# Pseudomonas putida PP_3492, Short-chain acyl-CoA dehydrogenase

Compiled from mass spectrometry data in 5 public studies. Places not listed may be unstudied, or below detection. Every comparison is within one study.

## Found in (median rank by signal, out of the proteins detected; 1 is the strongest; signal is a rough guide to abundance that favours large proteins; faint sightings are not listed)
  cultured cells: rank 580 of 2600 (5 studies, 540 to 910)

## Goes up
  CRISPRi PP_0368+PP_0528+PP_0812 vs control strain, in Pseudomonas putida KT2440 CRISPRi strains engineered for isoprenol production: 1.9× (n=3)

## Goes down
  CRISPRi PP_0368+PP_0812+PP_0813+PP_0815 vs control strain, in Pseudomonas putida KT2440 CRISPRi strains engineered for isoprenol production: 1.6× (n=3)
  CRISPRi PP_0368+PP_0812+PP_0815+PP_2136 vs control strain, in Pseudomonas putida KT2440 CRISPRi strains engineered for isoprenol production: 1.5× (n=3)
  CRISPRi PP_0813+PP_0814+PP_0815 vs control strain, in Pseudomonas putida KT2440 CRISPRi strains engineered for isoprenol production: 1.7× (n=3)